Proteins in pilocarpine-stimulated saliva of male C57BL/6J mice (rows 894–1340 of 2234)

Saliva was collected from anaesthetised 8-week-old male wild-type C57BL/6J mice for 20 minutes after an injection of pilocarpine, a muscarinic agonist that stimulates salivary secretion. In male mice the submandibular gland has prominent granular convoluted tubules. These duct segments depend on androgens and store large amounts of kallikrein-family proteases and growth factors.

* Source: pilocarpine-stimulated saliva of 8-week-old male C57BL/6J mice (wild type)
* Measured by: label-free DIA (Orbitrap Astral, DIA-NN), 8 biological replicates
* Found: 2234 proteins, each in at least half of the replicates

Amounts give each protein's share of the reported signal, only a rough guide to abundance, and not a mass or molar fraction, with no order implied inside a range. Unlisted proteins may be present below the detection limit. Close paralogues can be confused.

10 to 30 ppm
* Acyl-coenzyme A thioesterase 1 (Acot1)
* Arachidonate 5-lipoxygenase-activating protein (Alox5ap)
* Apolipoprotein A-II (Apoa2)
* Coatomer subunit delta (Arcn1)
* Rho GTPase-activating protein 1 (Arhgap1)
* Actin-related protein 2/3 complex subunit 1A (Arpc1a)
* V-type proton ATPase subunit d 1 (Atp6v0d1)
* BAG family molecular chaperone regulator 3 (Bag3)
* 3'(2'),5'-bisphosphate nucleotidase 1 (Bpnt1)
* eIF5-mimic protein 2 (Bzw1)
* Complement component C8 gamma chain (C8g)
* Calcium/calmodulin-dependent protein kinase type II subunit delta (Camk2d)
* Calnexin (Canx)
* Caspase-14 (Casp14)
* Carbonyl reductase [NADPH] 1 (Cbr1)
* T-complex protein 1 subunit beta (Cct2)
* T-complex protein 1 subunit theta (Cct8)
* Cytoskeleton-associated protein 4 (Ckap4)
* Clathrin light chain B (Cltb)
* Coatomer subunit beta' (Copb2)
* Cytochrome c oxidase subunit 4 isoform 1, mitochondrial (Cox4i1)
* Carboxypeptidase N subunit 2 (Cpn2)
* Copine-3 (Cpne3)
* DNA damage-binding protein 1 (Ddb1)
* Spliceosome RNA helicase Ddx39b (Ddx39b)
* DnaJ homolog subfamily C member 3 (Dnajc3)
* Deoxyribonuclease-1-like 2 (Dnase1l2)
* Dedicator of cytokinesis protein 11 (Dock11)
* Desmocollin-3 (Dsc3)
* Coagulation factor XII (F12)
* Protein FAM25A (Fam25a)
* Protein FAM3B (Fam3b)
* Farnesyl pyrophosphate synthase (Fdps)
* Golgi apparatus protein 1 (Glg1)
* Glycerol-3-phosphate dehydrogenase [NAD(+)], cytoplasmic (Gpd1)
* Glutathione peroxidase 2 (Gpx2)
* Growth factor receptor-bound protein 2 (Grb2)
* Gasdermin-C (Gsdmc)
* Hepatoma-derived growth factor (Hdgf)
* Heme-binding protein 2 (Hebp2)
* Stress-70 protein, mitochondrial (Hspa9)
* Kallikrein-7 (Klk7)
* Keratin, type II cytoskeletal 8 (Krt8)
* Laminin subunit gamma-1 (Lamc1)
* Glutathione S-transferase LANCL1 (Lancl1)
* Lamin-B1 (Lmnb1)
* Mesencephalic astrocyte-derived neurotrophic factor (Manf)
* Mitogen-activated protein kinase 3 (Mapk3)
* Microtubule-associated protein RP/EB family member 1 (Mapre1)
* Magnesium-dependent phosphatase 1 (Mdp1)
* Mucin-2 (Muc2)
* c-Myc-binding protein (Mycbp)
* N-acetylneuraminate-9-phosphate synthase (Nans)
* Asparagine--tRNA ligase, cytoplasmic (Nars1)
* Neutrophil cytosol factor 2 (Ncf2)
* Adaptin ear-binding coat-associated protein 2 (Necap2)
* Omega-amidase NIT2 (Nit2)
* Vesicle-fusing ATPase (Nsf)
* Nuclear migration protein nudC (Nudc)
* Programmed cell death protein 6 (Pdcd6)
* Phosphoethanolamine/phosphocholine phosphatase (Phospho1)
* Plakophilin-3 (Pkp3)
* Serine/threonine-protein phosphatase 2A 65 kDa regulatory subunit A alpha isoform (Ppp2r1a)
* Glucosidase 2 subunit beta (Prkcsh)
* Proteasome subunit beta type-8 (Psmb8)
* 26S proteasome regulatory subunit 6A (Psmc3)
* 26S proteasome non-ATPase regulatory subunit 14 (Psmd14)
* Receptor-type tyrosine-protein phosphatase delta (Ptprd)
* 6-pyruvoyl tetrahydrobiopterin synthase (Pts)
* Dihydropteridine reductase (Qdpr)
* Ras-related protein Rab-10 (Rab10)
* Ras-related protein Rab-18 (Rab18)
* Ras-related protein Ral-A (Rala)
* Ras and EF-hand domain-containing protein homolog (Rasef)
* Reticulocalbin-1 (Rcn1)
* Ribulose-phosphate 3-epimerase (Rpe)
* Large ribosomal subunit protein eL27 (Rpl27)
* Large ribosomal subunit protein uL15 (Rpl27a)
* Small ribosomal subunit protein eS12 (Rps12)
* Protein S100-A13 (S100a13)
* Deoxynucleoside triphosphate triphosphohydrolase SAMHD1 (Samhd1)
* Signal peptidase complex catalytic subunit SEC11A (Sec11a)
* SERPINE1 mRNA-binding protein 1 (Serbp1)
* Pigment epithelium-derived factor (Serpinf1)
* Splicing factor, proline- and glutamine-rich (Sfpq)
* Pulmonary surfactant-associated protein D (Sftpd)
* Sorbitol dehydrogenase (Sord)
* Uncharacterized protein C6orf15 homolog (Stg)
* Small ubiquitin-related modifier 2 (Sumo2)
* Synaptophysin-like protein 1 (Sypl1)
* Cell cycle control protein 50A (Tmem30a)
* Tubulin polymerization-promoting protein family member 3 (Tppp3)
* Tuftelin (Tuft1)
* Thioredoxin domain-containing protein 17 (Txndc17)
* 5-hydroxyisourate hydrolase (Urah)
* Ubiquitin carboxyl-terminal hydrolase 5 (Usp5)
* Pantetheinase (Vnn1)
* Vacuolar protein sorting-associated protein 35 (Vps35)
* Exportin-1 (Xpo1)
* Synaptobrevin homolog YKT6 (Ykt6)
* 14-3-3 protein eta (Ywhah)

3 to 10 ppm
* Alanine--tRNA ligase, cytoplasmic (Aars1)
* 3-ketoacyl-CoA thiolase, mitochondrial (Acaa2)
* Long-chain specific acyl-CoA dehydrogenase, mitochondrial (Acadl)
* Medium-chain specific acyl-CoA dehydrogenase, mitochondrial (Acadm)
* Arf-GAP with coiled-coil, ANK repeat and PH domain-containing protein 2 (Acap2)
* Angiotensin-converting enzyme (Ace)
* Angiotensin-converting enzyme 2 (Ace2)
* Aconitate hydratase, mitochondrial (Aco2)
* Peroxisomal acyl-coenzyme A oxidase 1 (Acox1)
* Low molecular weight phosphotyrosine protein phosphatase (Acp1)
* Alpha-centractin (Actr1a)
* Disintegrin and metalloproteinase domain-containing protein 9 (Adam9)
* Alcohol dehydrogenase 1 (Adh1)
* Alcohol dehydrogenase class-3 (Adh5)
* Adiponectin (Adipoq)
* ADP-ribosylhydrolase ARH3 (Adprs)
* Adenylosuccinate synthetase isozyme 2 (Adss2)
* Activator of 90 kDa heat shock protein ATPase homolog 1 (Ahsa1)
* Aldehyde dehydrogenase, mitochondrial (Aldh2)
* 4-trimethylaminobutyraldehyde dehydrogenase (Aldh9a1)
* Polyunsaturated fatty acid lipoxygenase ALOX12 (Alox12)
* AP-1 complex subunit gamma-1 (Ap1g1)
* AP-1 complex subunit mu-2 (Ap1m2)
* AP-2 complex subunit beta (Ap2b1)
* AP-2 complex subunit mu (Ap2m1)
* AP-2 complex subunit sigma (Ap2s1)
* Acylamino-acid-releasing enzyme (Apeh)
* Apolipoprotein D (Apod)
* Adenine phosphoribosyltransferase (Aprt)
* ADP-ribosylation factor 6 (Arf6)
* ADP-ribosylation factor-like protein 1 (Arl1)
* Argininosuccinate lyase (Asl)
* Retroviral-like aspartic protease 1 (Asprv1)
* Sarcoplasmic/endoplasmic reticulum calcium ATPase 2 (Atp2a2)
* ATP synthase peripheral stalk subunit OSCP, mitochondrial (Atp5po)
* V-type proton ATPase 116 kDa subunit a 1 (Atp6v0a1)
* V-type proton ATPase subunit E 1 (Atp6v1e1)
* V-type proton ATPase subunit G 1 (Atp6v1g1)
* Probable phospholipid-transporting ATPase IIA (Atp9a)
* Beta-1,4-galactosyltransferase 1 (B4galt1)
* BAR/IMD domain-containing adapter protein 2 (Baiap2)
* BAR/IMD domain-containing adapter protein 2-like 1 (Baiap2l1)
* Cholinesterase (Bche)
* BPI fold-containing family A member 5 (Bpifa5)
* Biotinidase (Btd)
* Complement C1r subcomponent-like protein (C1rl)
* C4b-binding protein (C4bpa)
* Complement component C9 (C9)
* Calcium-binding protein 39 (Cab39)
* Calcium-binding protein 39-like (Cab39l)
* Calcyclin-binding protein (Cacybp)
* Cullin-associated NEDD8-dissociated protein 1 (Cand1)
* Calpain-5 (Capn5)
* F-actin-capping protein subunit alpha-1 (Capza1)
* Calcium-regulated heat stable protein 1 (Carhsp1)
* Carbonyl reductase [NADPH] 3 (Cbr3)
* T-complex protein 1 subunit delta (Cct4)
* T-complex protein 1 subunit epsilon (Cct5)
* T-complex protein 1 subunit zeta (Cct6a)
* Monocyte differentiation antigen CD14 (Cd14)
* Complement decay-accelerating factor, GPI-anchored (Cd55)
* CD82 antigen (Cd82)
* Putative DMBT1-like protein (Cdcp3)
* Carboxylesterase 1F (Ces1f)
* Properdin (Cfp)
* Cell growth regulator with EF hand domain protein 1 (Cgref1)
* Charged multivesicular body protein 4b (Chmp4b)
* Creatine kinase B-type (Ckb)
* Clathrin interactor 1 (Clint1)
* Calponin-2 (Cnn2)
* Collagen alpha-1(I) chain (Col1a1)
* Coatomer subunit alpha (Copa)
* Coatomer subunit beta (Copb1)
* COP9 signalosome complex subunit 5 (Cops5)
* COP9 signalosome complex subunit 6 (Cops6)
* Cytochrome c oxidase subunit 5A, mitochondrial (Cox5a)
* Cytochrome c oxidase subunit 5B, mitochondrial (Cox5b)
* Cytochrome c oxidase subunit 7C, mitochondrial (Cox7c)
* Carboxypeptidase N catalytic chain (Cpn1)
* Cysteine-rich secretory protein LCCL domain-containing 2 (Crispld2)
* Exportin-2 (Cse1l)
* Di-N-acetylchitobiase (Ctbs)
* Catenin alpha-1 (Ctnna1)
* Src substrate cortactin (Cttn)
* C-X-C motif chemokine 5 (Cxcl5)
* Cytochrome b5 (Cyb5a)
* Cytochrome P450 2S1 (Cyp2s1)
* CYFIP-related Rac1 interactor B (Cyrib)
* Dystroglycan 1 (Dag1)
* Dynactin subunit 2 (Dctn2)
* N(G),N(G)-dimethylarginine dimethylaminohydrolase 1 (Ddah1)
* Putative hydrolase DDAH2 (Ddah2)
* Dolichyl-diphosphooligosaccharide--protein glycosyltransferase 48 kDa subunit (Ddost)
* ATP-dependent RNA helicase DDX3X (Ddx3x)
* Probable ATP-dependent RNA helicase DDX5 (Ddx5)
* Dynamin-2 (Dnm2)
* Protein DOP1B (Dop1b)
* Dipeptidyl peptidase 2 (Dpp7)
* Cytoplasmic dynein 1 intermediate chain 2 (Dync1i2)
* Cytoplasmic dynein 1 light intermediate chain 1 (Dync1li1)
* 3-beta-hydroxysteroid-Delta(8),Delta(7)-isomerase (Ebp)
* Eukaryotic translation initiation factor 3 subunit B (Eif3b)
* Eukaryotic translation initiation factor 3 subunit I (Eif3i)
* Eukaryotic translation initiation factor 4 gamma 1 (Eif4g1)
* Eukaryotic translation initiation factor 5B (Eif5b)
* ELAV-like protein 1 (Elavl1)
* Elongin-B (Elob)
* Endonuclease domain-containing 1 protein (Endod1)
* Bifunctional glutamate/proline--tRNA ligase (Eprs1)
* Epidermal growth factor receptor kinase substrate 8-like protein 1 (Eps8l1)
* Endoplasmic reticulum metallopeptidase 1 (Ermp1)
* ERO1-like protein alpha (Ero1a)
* Junctional adhesion molecule A (F11r)
* Coagulation factor V (F5)
* Ubiquitin-like FUBI-ribosomal protein eS30 fusion protein (Fau)
* Fructose-1,6-bisphosphatase isozyme 2 (Fbp2)
* Mitochondrial fission 1 protein (Fis1)
* Peptidyl-prolyl cis-trans isomerase FKBP4 (Fkbp4)
* Filaggrin (Flg)
* Ferric-chelate reductase 1 (FRRS1)
* Follistatin-related protein 1 (Fstl1)
* Far upstream element-binding protein 1 (Fubp1)
* Glutamate--cysteine ligase catalytic subunit (Gclc)
* Lysophospholipase D GDPD3 (Gdpd3)
* Glutamine--fructose-6-phosphate aminotransferase [isomerizing] 1 (Gfpt1)
* GDP-L-fucose synthase (Gfus)
* Gamma-glutamylcyclotransferase (Ggct)
* Glutaredoxin-3 (Glrx3)
* Glutamate dehydrogenase 1, mitochondrial (Glud1)
* Guanine nucleotide-binding protein subunit alpha-11 (Gna11)
* N-acetylglucosamine-1-phosphotransferase subunit gamma (Gnptg)
* Glypican-4 (Gpc4)
* Alanine aminotransferase 1 (Gpt)
* Phospholipid hydroperoxide glutathione peroxidase GPX4 (Gpx4)
* Eukaryotic peptide chain release factor GTP-binding subunit ERF3A (Gspt1)
* Glutathione S-transferase A3 (Gsta3)
* Glutathione S-transferase Mu 5 (Gstm5)
* Beta-glucuronidase (Gusb)
* Haloacid dehalogenase-like hydrolase domain-containing protein 2 (Hdhd2)
* High mobility group protein B1 (Hmgb1)
* High mobility group protein B3 (Hmgb3)
* Heme oxygenase 1 (Hmox1)
* Heterogeneous nuclear ribonucleoprotein A3 (Hnrnpa3)
* Heterogeneous nuclear ribonucleoprotein A/B (Hnrnpab)
* Heterogeneous nuclear ribonucleoproteins C1/C2 (Hnrnpc)
* Heterogeneous nuclear ribonucleoprotein D0 (Hnrnpd)
* Heterogeneous nuclear ribonucleoprotein F (Hnrnpf)
* Heterogeneous nuclear ribonucleoprotein M (Hnrnpm)
* GTPase HRas (Hras)
* Peroxisomal multifunctional enzyme type 2 (Hsd17b4)
* 60 kDa heat shock protein, mitochondrial (Hspd1)
* Insulin-like growth factor-binding protein complex acid labile subunit (Igfals)
* Insulin-like growth factor-binding protein 3 (Igfbp3)
* Ras GTPase-activating-like protein IQGAP2 (Iqgap2)
* Inter-alpha-trypsin inhibitor heavy chain H1 (Itih1)
* Inter-alpha-trypsin inhibitor heavy chain H3 (Itih3)
* Protein ITPRID2 (Itprid2)
* Lysine--tRNA ligase (Kars1)
* BTB/POZ domain-containing protein KCTD12 (Kctd12)
* KH domain-containing, RNA-binding, signal transduction-associated protein 1 (Khdrbs1)
* Kinesin-1 heavy chain (Kif5b)
* Kinesin-like protein KIFC3 (Kifc3)
* Kallikrein-11 (Klk11)
* Plasma kallikrein (Klkb1)
* Importin subunit beta-1 (Kpnb1)
* Keratin, type I cytoskeletal 19 (Krt19)
* Keratin, type I cuticular Ha3-I (Krt33a)
* Keratin, type II cytoskeletal 72 (Krt72)
* Keratin, type I cytoskeletal 9 (Krt9)
* Laminin subunit alpha-3 (Lama3)
* Leucine--tRNA ligase, cytoplasmic (Lars1)
* Lipopolysaccharide-binding protein (Lbp)
* Delta(14)-sterol reductase LBR (Lbr)
* Protein ERGIC-53 (Lman1)
* Lipopolysaccharide-responsive and beige-like anchor protein (Lrba)
* Lumican (Lum)
* Latexin (Lxn)
* Lysozyme C-1 (Lyz1)
* Protein mab-21-like 4 (Mab21l4)
* Alpha-mannosidase 2 (Man2a1)
* Dual specificity mitogen-activated protein kinase kinase 1 (Map2k1)
* Mitogen-activated protein kinase 1 (Mapk1)
* Mitogen-activated protein kinase 13 (Mapk13)
* Mitogen-activated protein kinase 14 (Mapk14)
* Myristoylated alanine-rich C-kinase substrate (Marcks)
* Migration and invasion enhancer 1 (Mien1)
* Ubiquitin carboxyl-terminal hydrolase MINDY-1 (Mindy1)
* Malectin (Mlec)
* Protein MON2 homolog (Mon2)
* Myotrophin (Mtpn)
* MYG1 exonuclease (Myg1)
* Myosin light chain 1/3, skeletal muscle isoform (Myl1)
* Unconventional myosin-Ic (Myo1c)
* Unconventional myosin-VI (Myo6)
* Nascent polypeptide-associated complex subunit alpha, muscle-specific form (Naca)
* ATP-dependent (S)-NAD(P)H-hydrate dehydratase (Naxd)
* Neurobeachin-like protein 2 (Nbeal2)
* NSFL1 cofactor p47 (Nsfl1c)
* Cytosolic 5'-nucleotidase 3A (Nt5c3a)
* Obg-like ATPase 1 (Ola1)
* Osteoclast-stimulating factor 1 (Ostf1)
* Ubiquitin thioesterase OTUB1 (Otub1)
* Succinyl-CoA:3-ketoacid coenzyme A transferase 1, mitochondrial (Oxct1)
* Ig kappa chain V-II region 26-10 (P01631)
* Ig heavy chain V region 441 (P01806)
* P2X purinoceptor 4 (P2rx4)
* Phosphofurin acidic cluster sorting protein 1 (Pacs1)
* Protein-arginine deiminase type-4 (Padi4)
* Platelet-activating factor acetylhydrolase IB subunit alpha1 (Pafah1b3)
* Serine/threonine-protein kinase PAK 2 (Pak2)
* PDZ and LIM domain protein 5 (Pdlim5)
* ATP-dependent 6-phosphofructokinase, liver type (Pfkl)
* N-acetylmuramoyl-L-alanine amidase (Pglyrp2)
* Prohibitin 1 (Phb1)
* D-3-phosphoglycerate dehydrogenase (Phgdh)
* Phosphatidylinositol 4-kinase alpha (Pi4ka)
* Phosphatidylinositol transfer protein beta isoform (Pitpnb)
* Lysosomal phospholipase A and acyltransferase (Pla2g15)
* 1-phosphatidylinositol 4,5-bisphosphate phosphodiesterase beta-3 (Plcb3)
* Phospholipase D1 (Pld1)
* Bifunctional polynucleotide phosphatase/kinase (Pnkp)
* NADPH--cytochrome P450 reductase (Por)
* Periostin (Postn)
* Serine/threonine-protein phosphatase PP1-alpha catalytic subunit (Ppp1ca)
* Thioredoxin-dependent peroxide reductase, mitochondrial (Prdx3)
* Protein kinase C delta type (Prkcd)
* Pre-mRNA-processing factor 19 (Prpf19)
* Serine protease 33 (Prss33)
* Phosphoserine aminotransferase (Psat1)
* 26S proteasome regulatory subunit 4 (Psmc1)
* 26S proteasome regulatory subunit 7 (Psmc2)
* 26S proteasome regulatory subunit 6B (Psmc4)
* 26S proteasome non-ATPase regulatory subunit 1 (Psmd1)
* 26S proteasome non-ATPase regulatory subunit 11 (Psmd11)
* 26S proteasome non-ATPase regulatory subunit 12 (Psmd12)
* 26S proteasome non-ATPase regulatory subunit 3 (Psmd3)
* Proteasome activator complex subunit 2 (Psme2)
* Polypyrimidine tract-binding protein 3 (Ptbp3)
* Tyrosine-protein phosphatase non-receptor type 6 (Ptpn6)
* Receptor-type tyrosine-protein phosphatase C (Ptprc)
* Receptor-type tyrosine-protein phosphatase eta (Ptprj)
* Transcriptional activator protein Pur-alpha (Pura)
* Transcriptional regulator protein Pur-beta (Purb)
* Pyrroline-5-carboxylate reductase 3 (Pycr3)
* Glycogen phosphorylase, brain form (Pygb)
* Glutamine--tRNA ligase (Qars1)
* Ran-specific GTPase-activating protein (Ranbp1)
* Rap1 GTPase-activating protein 2 (Rap1gap2)
* Histone-binding protein RBBP4 (Rbbp4)
* Serine hydrolase RBBP9 (Rbbp9)
* Receptor expression-enhancing protein 5 (Reep5)
* Oligoribonuclease, mitochondrial (Rexo2)
* Rho-related GTP-binding protein RhoG (Rhog)
* 2-iminobutanoate/2-iminopropanoate deaminase (Rida)
* Ribose-5-phosphate isomerase (Rpia)
* Large ribosomal subunit protein uL16 (Rpl10)
* Large ribosomal subunit protein eL13 (Rpl13)
* Large ribosomal subunit protein uL13 (Rpl13a)
* Large ribosomal subunit protein eL19 (Rpl19)
* Large ribosomal subunit protein uL23 (Rpl23a)
* Large ribosomal subunit protein uL3 (Rpl3)
* Large ribosomal subunit protein eL33 (Rpl35a)
* Large ribosomal subunit protein uL4 (Rpl4)
* Large ribosomal subunit protein eL8 (Rpl7a)
* Large ribosomal subunit protein uL2 (Rpl8)
* Large ribosomal subunit protein uL6 (Rpl9)
* Small ribosomal subunit protein uS13 (Rps18)
* Small ribosomal subunit protein eS19 (Rps19)
* Small ribosomal subunit protein uS10 (Rps20)
* Small ribosomal subunit protein eS26 (Rps26)
* Small ribosomal subunit protein eS4 (Rps4x)
* Ras suppressor protein 1 (Rsu1)
* Reticulon-3 (Rtn3)
* Reticulon-4 (Rtn4)
* Protein S100-A1 (S100a1)
* Protein S100-A4 (S100a4)
* Serum amyloid A-4 protein (Saa4)
* Serine--tRNA ligase, cytoplasmic (Sars1)
* Retinoid-inducible serine carboxypeptidase (Scpep1)
* Short-chain dehydrogenase/reductase family 9C member 7 (Sdr9c7)
* Protein transport protein Sec31A (Sec31a)
* Protein transport protein Sec61 subunit alpha isoform 1 (Sec61a1)
* Septin-2 (Septin2)
* Protein Z-dependent protease inhibitor (Serpina10)
* Serpin A12 (Serpina12)
* Serine protease inhibitor A3M (Serpina3m)
* S-phase kinase-associated protein 1 (Skp1)
* Mitochondrial 2-oxoglutarate/malate carrier protein (Slc25a11)
* High affinity copper uptake protein 1 (Slc31a1)
* Structural maintenance of chromosomes protein 1A (Smc1a)
* Sphingomyelin phosphodiesterase (Smpd1)
* Staphylococcal nuclease domain-containing protein 1 (Snd1)
* Small nuclear ribonucleoprotein G (Snrpg)
* Sorting nexin-12 (Snx12)
* Sortilin-related receptor (Sorl1)
* Sortilin (Sort1)
* Signal peptidase complex subunit 3 (Spcs3)
* Serine protease inhibitor Kazal-type 1 (Spink1)
* Spectrin beta chain, non-erythrocytic 1 (Sptbn1)
* Proto-oncogene tyrosine-protein kinase Src (Src)
* Spermidine synthase (Srm)
* Serine/arginine-rich splicing factor 2 (Srsf2)
* Suppressor of tumorigenicity 14 protein homolog (St14)
* Signal transducer and activator of transcription 1 (Stat1)
* Stress-induced-phosphoprotein 1 (Stip1)
* Serine/threonine-protein kinase 24 (Stk24)
* Steryl-sulfatase (Sts)
* Dolichyl-diphosphooligosaccharide--protein glycosyltransferase subunit STT3A (Stt3a)
* Syntaxin-binding protein 2 (Stxbp2)
* Activated RNA polymerase II transcriptional coactivator p15 (Sub1)
* SUN domain-containing protein 2 (Sun2)
* Heterogeneous nuclear ribonucleoprotein Q (Syncrip)
* Synaptotagmin-like protein 1 (Sytl1)
* Synaptotagmin-like protein 4 (Sytl4)
* Synaptotagmin-like protein 5 (Sytl5)
* Deoxyribonuclease TATDN1 (Tatdn1)
* T-complex protein 1 subunit alpha (Tcp1)
* Very-long-chain enoyl-CoA reductase (Tecr)
* Transmembrane 9 superfamily member 4 (Tm9sf4)
* Transmembrane protease serine 2 (Tmprss2)
* Toll-interacting protein (Tollip)
* Target of Myb1 membrane trafficking protein (Tom1)
* Three prime repair exonuclease 2 (Trex2)
* Tumor susceptibility gene 101 protein (Tsg101)
* Tubulin beta-2A chain (Tubb2a)
* Twinfilin-2 (Twf2)
* Thioredoxin-like protein 1 (Txnl1)
* U2 snRNP-associated SURP motif-containing protein (U2surp)
* Uveal autoantigen with coiled-coil domains and ankyrin repeats (Uaca)
* SUMO-conjugating enzyme UBC9 (Ube2i)
* Ubiquitin-conjugating enzyme E2 K (Ube2k)
* Ubiquitin-conjugating enzyme E2 L3 (Ube2l3)
* Ubiquitin recognition factor in ER-associated degradation protein 1 (Ufd1)
* UDP-glucuronosyltransferase 1A6 (Ugt1a6)
* Regulator of nonsense transcripts 1 (Upf1)
* Cytochrome b-c1 complex subunit 2, mitochondrial (Uqcrc2)
* Ubiquitin carboxyl-terminal hydrolase 14 (Usp14)
* Vacuolar protein-sorting-associated protein 25 (Vps25)
* Vacuolar protein sorting-associated protein 4B (Vps4b)
* von Willebrand factor A domain-containing protein 5A (Vwa5a)
* Actin nucleation-promoting factor WAS (Was)
* Actin-binding protein WASF2 (Wasf2)
* WW domain-binding protein 2 (Wbp2)
* Tyrosine--tRNA ligase, cytoplasmic (Yars1)
* Ubiquitin thioesterase OTU1 (Yod1)
* 14-3-3 protein theta (Ywhaq)